IMPA1 Inositol-1-monophosphatase, Chlorocebus sabaeus

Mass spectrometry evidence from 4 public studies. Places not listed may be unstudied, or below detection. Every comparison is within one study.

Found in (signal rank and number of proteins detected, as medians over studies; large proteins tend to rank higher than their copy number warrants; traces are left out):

- COS-7 cells: #1500 of 7900 (1 study)
- Vero E6 cells (Chlorocebus sabaeus with Severe acute respiratory syndrome coronavirus 2): #1400 of 4400 (3 studies, 1400 to 1500)
- Vero E6 cells: #1800 of 6100 (1 study)